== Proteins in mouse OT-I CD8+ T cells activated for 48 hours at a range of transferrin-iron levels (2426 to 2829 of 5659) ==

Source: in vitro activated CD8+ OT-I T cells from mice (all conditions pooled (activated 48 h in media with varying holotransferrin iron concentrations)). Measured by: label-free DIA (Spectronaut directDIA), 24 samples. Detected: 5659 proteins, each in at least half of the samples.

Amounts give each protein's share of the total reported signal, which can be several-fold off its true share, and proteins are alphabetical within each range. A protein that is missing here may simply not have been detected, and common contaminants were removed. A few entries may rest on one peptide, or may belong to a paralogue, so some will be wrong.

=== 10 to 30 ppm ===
Symbol	Protein name
Abcd3	ATP-binding cassette sub-family D member 3
Abcf3	ATP-binding cassette sub-family F member 3
Acbd3	Golgi resident protein GCP60
Acsf2	Medium-chain acyl-CoA ligase ACSF2, mitochondrial
Acsl3	Fatty acid CoA ligase Acsl3
Adam10	Disintegrin and metalloproteinase domain-containing protein 10
Agap2	Arf-GAP with GTPase, ANK repeat and PH domain-containing protein 2
Agpat3	1-acyl-sn-glycerol-3-phosphate acyltransferase gamma
Aldoc	Fructose-bisphosphate aldolase C
Alg5	Dolichyl-phosphate beta-glucosyltransferase
Alkbh5	RNA demethylase ALKBH5
Amfr	E3 ubiquitin-protein ligase AMFR
Anapc2	Anaphase-promoting complex subunit 2
Anapc5	Anaphase-promoting complex subunit 5
Anapc7	Anaphase-promoting complex subunit 7
Anxa11	Annexin A11
Ap1s1	AP-1 complex subunit sigma-1A
Ap2s1	AP-2 complex subunit sigma
Apmap	Adipocyte plasma membrane-associated protein
Apoo	MICOS complex subunit Mic26
Aprt	Adenine phosphoribosyltransferase
Arf5	ADP-ribosylation factor 5
Arhgap17	Rho GTPase-activating protein 17
Atl2	Atlastin-2
Atp6v1f	V-type proton ATPase subunit F
Atp6v1h	V-type proton ATPase subunit H
Bax	Apoptosis regulator BAX
Bcl11b	B-cell lymphoma/leukemia 11B
Bcl2l1	Bcl-2-like protein 1
Bicd2	Protein bicaudal D homolog 2
Blvra	Biliverdin reductase A
Bod1l	Biorientation of chromosomes in cell division protein 1-like 1
Bptf	Bromodomain PHD finger transcription factor
Brd1	Bromodomain-containing protein 1
Brk1	Protein BRICK1
Bud13	BUD13 homolog
Bud23	18S rRNA (guanine-N(7))-methyltransferase
Cactin	Splicing factor Cactin
Camk2g	Calcium/calmodulin-dependent protein kinase type II subunit gamma
Camkk2	Calcium/calmodulin-dependent protein kinase kinase 2
Cbl	E3 ubiquitin-protein ligase CBL
Ccdc12	Coiled-coil domain-containing protein 12
Ccdc6	Coiled-coil domain-containing protein 6
Ccdc93	Coiled-coil domain-containing protein 93
Ccna2	Cyclin-A2
Cd247	T-cell surface glycoprotein CD3 zeta chain
Cd27	CD27 antigen
Cd47	Leukocyte surface antigen CD47
Cdk4	Cyclin-dependent kinase 4
Cdk5rap3	CDK5 regulatory subunit-associated protein 3
Cdkn2aipnl	CDKN2AIP N-terminal-like protein
Cenpv	Centromere protein V
Cetn2	Centrin-2
Cfap20	Cilia- and flagella-associated protein 20
Cgas	Cyclic GMP-AMP synthase
Chchd2	Coiled-coil-helix-coiled-coil-helix domain-containing protein 2
Chmp1b1	Charged multivesicular body protein 1B1
Ciao2b	Cytosolic iron-sulfur assembly component 2B
Cit	Citron Rho-interacting kinase
Clptm1	Putative lipid scramblase CLPTM1
Cog1	Conserved oligomeric Golgi complex subunit 1
Commd2	COMM domain-containing protein 2
Comt	Catechol O-methyltransferase
Coro2a	Coronin-2A
Creld2	Protein disulfide isomerase Creld2
Crlf3	Cytokine receptor-like factor 3
Ctcf	Transcriptional repressor CTCF
Cth	Cystathionine gamma-lyase
Dapl1	Death-associated protein-like 1
Daxx	Death domain-associated protein 6
Dbr1	Lariat debranching enzyme
Dcaf8	DDB1- and CUL4-associated factor 8
Dctn4	Dynactin subunit 4
Dcun1d5	DCN1-like protein 5
Ddi2	Protein DDI1 homolog 2
Ddx3y	ATP-dependent RNA helicase DDX3Y
Decr1	2,4-dienoyl-CoA reductase [(3E)-enoyl-CoA-producing], mitochondrial
Dffa	DNA fragmentation factor subunit alpha
Dhfr	Dihydrofolate reductase
Dhrs7	Dehydrogenase/reductase SDR family member 7
Dip2b	Disco-interacting protein 2 homolog B
Dmap1	DNA methyltransferase 1-associated protein 1
Dnajc1	DnaJ homolog subfamily C member 1
Dr1	Protein Dr1
Drap1	Dr1-associated corepressor
E2f4	Transcription factor E2F4
Efhd2	EF-hand domain-containing protein D2
Efl1	Elongation factor-like GTPase 1
Eif4e2	Eukaryotic translation initiation factor 4E type 2
Emc4	ER membrane protein complex subunit 4
Emc7	Endoplasmic reticulum membrane protein complex subunit 7
Emc8	ER membrane protein complex subunit 8
Ep400	E1A-binding protein p400
Erbin	Erbin
Ercc3	General transcription and DNA repair factor IIH helicase/translocase subunit XPB
Eri1	3'-5' exoribonuclease 1
Erlin2	Erlin-2
Exoc2	Exocyst complex component 2
Exoc7	Exocyst complex component 7
Exoc8	Exocyst complex component 8
Exosc3	Exosome complex component RRP40
Fam136a	Protein FAM136A
Fcho1	F-BAR domain only protein 1
Fdft1	Squalene synthase
Fgfr1op2	FGFR1 oncogene partner 2 homolog
Fhl3	Four and a half LIM domains protein 3
Fkbp2	Peptidyl-prolyl cis-trans isomerase FKBP2
Foxk1	Forkhead box protein K1
Fpgs	Folylpolyglutamate synthase, mitochondrial
Gadd45gip1	Large ribosomal subunit protein mL64
Galk2	N-acetylgalactosamine kinase
Galnt3	Polypeptide N-acetylgalactosaminyltransferase 3
Gbp7	Guanylate-binding protein 7
Gemin2	Gem-associated protein 2
Gid8	Glucose-induced degradation protein 8 homolog
Gimap3	GTPase IMAP family member 3
Gimap5	GTPase IMAP family member 5
Gimap8	GTPase IMAP family member 8
Git1	ARF GTPase-activating protein GIT1
Gk	Glycerol kinase
Glb1	Beta-galactosidase
Gmfb	Glia maturation factor beta
Gmip	GEM-interacting protein
Gne	Bifunctional UDP-N-acetylglucosamine 2-epimerase/N-acetylmannosamine kinase
Golga2	Golgin subfamily A member 2
Got1	Aspartate aminotransferase, cytoplasmic
Gramd1b	Protein Aster-B
Grk6	G protein-coupled receptor kinase 6
Gsk3b	Glycogen synthase kinase-3 beta
Gstk1	Glutathione S-transferase kappa 1
H2-Q8	H-2 class I histocompatibility antigen, Q8 alpha chain
Haus4	HAUS augmin-like complex subunit 4
Haus5	HAUS augmin-like complex subunit 5
Hax1	HCLS1-associated protein X-1
Hbs1l	HBS1-like protein
Hdgfl3	Hepatoma-derived growth factor-related protein 3
Hdhd5	Haloacid dehalogenase-like hydrolase domain-containing 5
Herc4	Probable E3 ubiquitin-protein ligase HERC4
Hibch	3-hydroxyisobutyryl-CoA hydrolase, mitochondrial
Hmgcr	3-hydroxy-3-methylglutaryl-coenzyme A reductase
Hmgn5	High mobility group nucleosome-binding domain-containing protein 5
Hpcal1	Hippocalcin-like protein 1
Hsd17b7	3-keto-steroid reductase/17-beta-hydroxysteroid dehydrogenase 7
Htt	Huntingtin
Ibtk	Inhibitor of Bruton tyrosine kinase
Ifi203	Interferon-activable protein 203
Ikbkg	NF-kappa-B essential modulator
Ilkap	Integrin-linked kinase-associated serine/threonine phosphatase 2C
Impdh1	Inosine-5'-monophosphate dehydrogenase 1
Ing4	Inhibitor of growth protein 4
Ints12	Integrator complex subunit 12
Ints2	Integrator complex subunit 2
Ipo11	Importin-11
Irag2	Inositol 1,4,5-triphosphate receptor associated 2
Irf2bp1	Interferon regulatory factor 2-binding protein 1
Isg20	Interferon-stimulated gene 20 kDa protein
Ivns1abp	Influenza virus NS1A-binding protein homolog
Jak3	Tyrosine-protein kinase JAK3
Kat8	Histone acetyltransferase KAT8
Kdm3a	Lysine-specific demethylase 3A
Kif20a	Kinesin-like protein KIF20A
Kif21b	Kinesin-like protein KIF21B
Knop1	Lysine-rich nucleolar protein 1
Lactb2	Endoribonuclease LACTB2
Lamtor5	Ragulator complex protein LAMTOR5
Ldlr	Low-density lipoprotein receptor
Lemd3	Inner nuclear membrane protein Man1
Lmf2	Lipase maturation factor 2
Lmna	Prelamin-A/C
Lrch3	DISP complex protein LRCH3
Lsm6	U6 snRNA-associated Sm-like protein LSm6
Maea	E3 ubiquitin-protein transferase MAEA
Man2a1	Alpha-mannosidase 2
Mapk14	Mitogen-activated protein kinase 14
Mecr	Enoyl-[acyl-carrier-protein] reductase, mitochondrial
Med12	Mediator of RNA polymerase II transcription subunit 12
Med15	Mediator of RNA polymerase II transcription subunit 15
Mettl1	tRNA (guanine-N(7)-)-methyltransferase
Mettl13	eEF1A lysine and N-terminal methyltransferase
Mettl3	N(6)-adenosine-methyltransferase catalytic subunit METTL3
Micos13	MICOS complex subunit MIC13
Mms19	MMS19 nucleotide excision repair protein homolog
Mob4	MOB-like protein phocein
Mphosph6	M-phase phosphoprotein 6
Mrfap1	MORF4 family-associated protein 1
Mrpl2	Large ribosomal subunit protein uL2m
Mrpl53	Large ribosomal subunit protein mL53
Mrps11	Small ribosomal subunit protein uS11m
Mrps18b	Small ribosomal subunit protein mS40
Mrps31	Small ribosomal subunit protein mS31
Mrps35	Small ribosomal subunit protein mS35
Msi2	RNA-binding protein Musashi homolog 2
Mtf2	Metal-response element-binding transcription factor 2
Myo18a	Unconventional myosin-XVIIIa
Naa35	N-alpha-acetyltransferase 35, NatC auxiliary subunit
Nacc1	Nucleus accumbens-associated protein 1
Naf1	H/ACA ribonucleoprotein complex non-core subunit NAF1
Ncoa3	Nuclear receptor coactivator 3
Ncor1	Nuclear receptor corepressor 1
Ndc80	Kinetochore protein NDC80 homolog
Ndufa5	NADH dehydrogenase [ubiquinone] 1 alpha subcomplex subunit 5
Ndufb6	NADH dehydrogenase [ubiquinone] 1 beta subcomplex subunit 6
Ndufb8	NADH dehydrogenase [ubiquinone] 1 beta subcomplex subunit 8, mitochondrial
Nedd1	Protein NEDD1
Nelfa	Negative elongation factor A
Nelfcd	Negative elongation factor D
Net1	Neuroepithelial cell-transforming gene 1 protein
Nipsnap1	Protein NipSnap homolog 1
Nol12	Nucleolar protein 12
Npepps	Puromycin-sensitive aminopeptidase
Nsmce2	E3 SUMO-protein ligase NSE2
Nsmce3	Non-structural maintenance of chromosomes element 3 homolog
Nt5c	5'(3')-deoxyribonucleotidase, cytosolic type
Nt5c3a	Cytosolic 5'-nucleotidase 3A
Nt5c3b	7-methylguanosine phosphate-specific 5'-nucleotidase
Nubp2	Cytosolic Fe-S cluster assembly factor NUBP2
Nutf2	Nuclear transport factor 2
Ogfr	Opioid growth factor receptor
Orc2	Origin recognition complex subunit 2
Orc4	Origin recognition complex subunit 4
Orc5	Origin recognition complex subunit 5
Orc6	Origin recognition complex subunit 6
P4ha1	Prolyl 4-hydroxylase subunit alpha-1
Pam16	Mitochondrial import inner membrane translocase subunit TIM16
Parl	Presenilin-associated rhomboid-like protein, mitochondrial
Patl1	Protein PAT1 homolog 1
Pccb	Propionyl-CoA carboxylase beta chain, mitochondrial
Pdcl3	Phosducin-like protein 3
Pdhx	Pyruvate dehydrogenase protein X component, mitochondrial
Pdlim2	PDZ and LIM domain protein 2
Pex14	Peroxisomal membrane protein PEX14
Pfkfb3	6-phosphofructo-2-kinase/fructose-2,6-biphosphatase 3
Phc2	Polyhomeotic-like protein 2
Phf10	PHD finger protein 10
Phf3	PHD finger protein 3
Pih1d1	PIH1 domain-containing protein 1
Pik3c3	Phosphatidylinositol 3-kinase catalytic subunit type 3
Pip5k1a	Phosphatidylinositol 4-phosphate 5-kinase type-1 alpha
Pkn1	Serine/threonine-protein kinase N1
Plgrkt	Plasminogen receptor (KT)
Plp2	Proteolipid protein 2
Pmvk	Phosphomevalonate kinase
Pole3	DNA polymerase epsilon subunit 3
Ppfia1	Ppfia1 protein
Ppil1	Peptidyl-prolyl cis-trans isomerase-like 1
Ppp5c	Serine/threonine-protein phosphatase 5
Prkag1	5'-AMP-activated protein kinase subunit gamma-1
Prkar2a	cAMP-dependent protein kinase type II-alpha regulatory subunit
Prkca	Protein kinase C alpha type
Prpsap1	Phosphoribosyl pyrophosphate synthase-associated protein 1
Prrc2b	Protein PRRC2B
Psmb5	Proteasome subunit beta type-5
Psme3ip1	PSME3-interacting protein
Psmg1	Proteasome assembly chaperone 1
Ptpn11	Tyrosine-protein phosphatase non-receptor type 11
Ptpn23	Tyrosine-protein phosphatase non-receptor type 23
Pus7l	Pseudouridylate synthase PUS7L
Q3TQI7	Splicing factor C9orf78 homolog
Rab4b	Ras-related protein Rab-4B
Rab9b	Ras-related protein Rab-9B
Rabl2	Rab-like protein 2A
Rala	Ras-related protein Ral-A
Ramac	RNA guanine-N7 methyltransferase activating subunit
Rap1a	Ras-related protein Rap-1A
Rap1gds1	Rap1 GTPase-GDP dissociation stimulator 1
Rbm38	RNA-binding protein 38
Rbm4b	RNA-binding protein 4B
Rbmx	RNA-binding motif protein, X chromosome
Rcor1	REST corepressor 1
Rer1	Protein RER1
Rhot2	Mitochondrial Rho GTPase 2
Rilpl2	RILP-like protein 2
Riok2	Serine/threonine-protein kinase RIO2
Ripk3	Receptor-interacting serine/threonine-protein kinase 3
Rnaseh2a	Ribonuclease H2 subunit A
Rnaseh2b	Ribonuclease H2 subunit B
Rock1	Rho-associated protein kinase 1
Rpp25l	Ribonuclease P protein subunit p25-like protein
Rpp38	Ribonuclease P protein subunit p38
Rsl24d1	Probable ribosome biogenesis protein RLP24
Rsu1	Ras suppressor protein 1
RtcA	RNA 3'-terminal phosphate cyclase
S100a13	Protein S100-A13
Sar1b	Small COPII coat GTPase SAR1B
Sars2	Serine--tRNA ligase, mitochondrial
Sash3	SAM and SH3 domain-containing protein 3
Sbf1	Myotubularin-related protein 5
Scaf8	SR-related and CTD-associated factor 8
Sco2	Protein SCO2 homolog, mitochondrial
Scyl2	SCY1-like protein 2
Sde2	Splicing regulator SDE2
Sdr39u1	Epimerase family protein SDR39U1
Sec62	Translocation protein SEC62
Selenos	Selenoprotein S
Senp1	Sentrin-specific protease 1
Serf2	Small EDRK-rich factor 2
Setd1a	Histone-lysine N-methyltransferase SETD1A
Sgta	Small glutamine-rich tetratricopeptide repeat-containing protein alpha
Slc25a22	Mitochondrial glutamate carrier 1
Slc38a1	Sodium-coupled neutral amino acid symporter 1
Slc7a1	High affinity cationic amino acid transporter 1
Slu7	Pre-mRNA-splicing factor SLU7
Smarcd1	SWI/SNF-related matrix-associated actin-dependent regulator of chromatin subfamily D member 1
Smg1	Serine/threonine-protein kinase SMG1
Smn1	Survival motor neuron protein
Smyd5	Protein-lysine N-trimethyltransferase SMYD5
Snip1	Smad nuclear-interacting protein 1
Snrnp27	U4/U6.U5 small nuclear ribonucleoprotein 27 kDa protein
Snx6	Sorting nexin-6
Sp140	Sp140 nuclear body protein
Spag7	Sperm-associated antigen 7
Spcs1	Signal peptidase complex subunit 1
Spdl1	Protein Spindly
Spryd4	SPRY domain-containing protein 4
Sptlc2	Serine palmitoyltransferase 2
Sqle	Squalene monooxygenase
Srfbp1	Serum response factor-binding protein 1
Srgap2	SLIT-ROBO Rho GTPase-activating protein 2
Srp9	Signal recognition particle 9 kDa protein
Stat2	Signal transducer and activator of transcription 2
Stat6	Signal transducer and transcription activator 6
Stk17b	Serine/threonine-protein kinase 17B
Stn1	CST complex subunit STN1
Sumo2	Small ubiquitin-related modifier 2
Surf1	Surfeit locus protein 1
Suv39h1	Histone-lysine N-methyltransferase SUV39H1
Synj2bp	Synaptojanin-2-binding protein
Tamm41	Phosphatidate cytidylyltransferase, mitochondrial
Tbc1d10c	Carabin
Tbl1x	F-box-like/WD repeat-containing protein TBL1X
Tcirg1	V-type proton ATPase subunit a
Terf2	Telomeric repeat-binding factor 2
Tfb1m	Dimethyladenosine transferase 1, mitochondrial
Tgs1	Trimethylguanosine synthase
Them6	Protein THEM6
Thoc7	THO complex subunit 7 homolog
Thop1	Thimet oligopeptidase
Timm10	Mitochondrial import inner membrane translocase subunit Tim10
Timm23	Mitochondrial import inner membrane translocase subunit Tim23
Timm29	Mitochondrial import inner membrane translocase subunit Tim29
Tle3	Transducin-like enhancer protein 3
Tm9sf3	Transmembrane 9 superfamily member 3
Tma16	Translation machinery-associated protein 16
Tmco1	Calcium load-activated calcium channel
Tmed2	Transmembrane emp24 domain-containing protein 2
Tmem11	Transmembrane protein 11, mitochondrial
Tmem126a	Transmembrane protein 126A
Tmx1	Thioredoxin-related transmembrane protein 1
Tnpo2	Transportin-2
Top3b	DNA topoisomerase 3-beta-1
Topbp1	DNA topoisomerase 2-binding protein 1
Tradd	Tumor necrosis factor receptor type 1-associated DEATH domain protein
Traf3ip3	TRAF3-interacting JNK-activating modulator
Trafd1	TRAF-type zinc finger domain-containing protein 1
Trappc3	Trafficking protein particle complex subunit 3
Trim21	E3 ubiquitin-protein ligase TRIM21
Trim33	E3 ubiquitin-protein ligase TRIM33
Trim5	Tripartite motif-containing 5
Trmt61a	tRNA (adenine(58)-N(1))-methyltransferase catalytic subunit TRMT61A
Trmu	Mitochondrial tRNA-specific 2-thiouridylase 1
Tssc4	U5 small nuclear ribonucleoprotein TSSC4
Tuba1c	Tubulin alpha-1C chain
Tubb3	Tubulin beta-3 chain
Tubgcp2	Gamma-tubulin complex component 2
Tubgcp3	Gamma-tubulin complex component 3
Tut1	Speckle targeted PIP5K1A-regulated poly(A) polymerase
Twf2	Twinfilin-2
Txndc9	Thioredoxin domain-containing protein 9
Txnrd1	Thioredoxin reductase 1, cytoplasmic
Uba6	Ubiquitin-like modifier-activating enzyme 6
Ube2s	Ubiquitin-conjugating enzyme E2 S
Ubl5	Ubiquitin-like protein 5
Ubqln1	Ubiquilin-1
Ubr2	E3 ubiquitin-protein ligase UBR2
Ubxn4	UBX domain-containing protein 4
Ubxn7	UBX domain-containing protein 7
Uck2	Uridine-cytidine kinase 2
Ufc1	Ubiquitin-fold modifier-conjugating enzyme 1
Ufm1	Ubiquitin-fold modifier 1
Upf3b	UPF3 regulator of nonsense transcripts homolog B (yeast)
Uri1	Unconventional prefoldin RPB5 interactor
Usp47	Ubiquitin carboxyl-terminal hydrolase 47
Utrn	Utrophin
Vamp3	Vesicle-associated membrane protein 3
Vamp8	Vesicle-associated membrane protein 8
Vma12	Vacuolar ATPase assembly protein VMA12
Vma21	Vacuolar ATPase assembly integral membrane protein Vma21
Vps35l	VPS35 endosomal protein-sorting factor-like
Vps36	Vacuolar protein-sorting-associated protein 36
Vps37b	Vacuolar protein sorting-associated protein 37B
Vps51	Vacuolar protein sorting-associated protein 51 homolog
Vps52	Vacuolar protein sorting-associated protein 52 homolog
Vps53	Vacuolar protein sorting-associated protein 53 homolog
Vti1b	Vesicle transport through interaction with t-SNAREs homolog 1B
Wdr6	tRNA (34-2'-O)-methyltransferase regulator WDR6
Wdr81	WD repeat-containing protein 81
Wdr89	WD repeat-containing protein 89
Ythdc1	YTH domain-containing protein 1
Ythdc2	3'-5' RNA helicase YTHDC2
Zc3h7b	Zinc finger CCCH type-containing 7B
Zc3hc1	Zinc finger C3HC-type protein 1
Znf281	Zinc finger protein 281
Znf326	DBIRD complex subunit ZNF326
Znf598	E3 ubiquitin-protein ligase ZNF598